**HMGXB3 – HMG domain-containing protein 3 in Homo sapiens**

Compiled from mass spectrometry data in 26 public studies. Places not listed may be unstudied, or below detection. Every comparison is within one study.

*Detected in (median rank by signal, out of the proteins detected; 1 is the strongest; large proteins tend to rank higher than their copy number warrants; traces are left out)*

SK-MEL-2 cells [rank 3100 of 6600 (1 study)]
blastocyst [rank 3800 of 5800 (1 study)]
D283 Med cells [rank 5700 of 9600 (1 study)]
LM2 cells [rank 5100 of 7400 (1 study)]
1321N1 cells [rank 6400 of 11000 (1 study)]
SK-MEL-28 cells [rank 7500 of 11000 (1 study)]

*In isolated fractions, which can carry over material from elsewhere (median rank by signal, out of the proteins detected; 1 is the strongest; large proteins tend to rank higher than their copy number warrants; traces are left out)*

RL95-2 cells, extracellular vesicles [rank 34 of 1400 (1 study)]

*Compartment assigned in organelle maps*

nucleosol [HCC827 cells, MCF7 cells, NCI-H322 cells]
nucleus [NCI-H1975 cells, NCI-H727 cells, HEK293 cells]

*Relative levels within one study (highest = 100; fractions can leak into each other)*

SK-BR-3 cells 100, HCC1187 cells 76, LCC2 cells 73, HCC1569 cells 71, down to HCC70 cells 53
SUM149PT cells 100, MDA-MB-157 cells 99, CAL-51 cells 84, BT-20 cells 73, down to HCC1419 cells 56

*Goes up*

doxycycline-induced EWSR1-FLI1 knockdown vs untreated [human CHLA-10 Ewing sarcoma cells with doxycycline-inducible EWSR1-FLI1 shRNA]: 1.9× (n=3)
MG132 (from 2 h after infection) vs no MG132, in vaccinia virus infection at 12 h [human HFFF-TERT fibroblasts]: 2.4× (n=3)
replicative senescence vs proliferative cells [human IMR90 lung fibroblasts]: 3.3× (n=4)
8 uM Bortezomib (4 h) vs untreated, proliferative cells [human IMR90 lung fibroblasts]: 1.5× (n=4)
8 uM Bortezomib (4 h) vs untreated, senescent cells [human IMR90 lung fibroblasts]: 1.6× (n=4)
erdafitinib-resistant vs parental [human JMSU1 bladder cancer cells]: 2.2× (n=3)
5 uM brequinar (7 days) vs DMSO [human PaTu-8902 pancreatic cancer cells]: 1.8× (n=3)
JNJ-64619178 plus indisulam (96 h) vs DMSO [human PSN1 pancreatic cancer cells]: 1.5× (n=8)
1 nM R1881 for 14 h vs DMSO [human VCaP prostate cancer cells after 2 days in hormone-deprived medium]: 2.1× (n=3)

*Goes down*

auxin-induced UPF1 depletion (18 h) vs DMSO [human HCT116 cells with auxin-inducible degron-tagged UPF1]: 1.6× (n=5)
auxin-induced UPF1 depletion (24 h) vs DMSO [human HCT116 cells with auxin-inducible degron-tagged UPF1]: 1.7× (n=4)
vaccinia virus 18 h vs 18 h mock [human HFFF-TERT fibroblasts]: 1.7× (n=3)
compound T (48 h) vs DMSO [human LNCaP cells]: 1.5× (n=3)
WEHI-092 (10 µM, 24 h) vs DMSO [human MDA-MB-231 breast cancer cells]: 12× (n=5)
WEHI-092 (24 h) vs DMSO [human MDA-MB-231 breast cancer cells]: 12× (n=5)
EZH2 inhibitor vs DMSO [human OCI-Ly7 diffuse large B cell lymphoma cells]: 1.9× (n=4)
doxycycline-induced CDS2 knockout vs DMSO vehicle [human OMM2.5 uveal melanoma cells expressing Cas9 with a doxycycline-inducible CDS2 sgRNA]: 1.4× (n=3)
MVA infection (12 h) vs mock-infected (12 h) [PMA-differentiated human THP-1 macrophages]: 2× (n=2)
MVA infection with cytosine arabinoside (12 h) vs mock-infected (12 h) [PMA-differentiated human THP-1 macrophages]: 1.9× (n=2)

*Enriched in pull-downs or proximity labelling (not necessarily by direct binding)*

TurboID-TRIM52 pull-down vs TurboID-EGFP pull-down, both with epoxomicin [streptavidin pull-downs of biotinylated proteins from human RKO cells expressing TurboID-TRIM52 vs streptavidin pull-downs of biotinylated proteins from human RKO cells expressing TurboID-EGFP]: 9.8× (n=3)

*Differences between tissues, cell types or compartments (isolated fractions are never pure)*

nucleus vs cytosol, resting cells [Homo sapiens CD4+ T cells]: 2.9× higher (n=3)

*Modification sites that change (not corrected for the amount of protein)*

S157 phosphorylation (Q12766): 30 min anti-IgM stimulation vs unstimulated, both with DMSO solvent [human BL-2 Burkitt lymphoma cells]: 1.6× higher (n=2)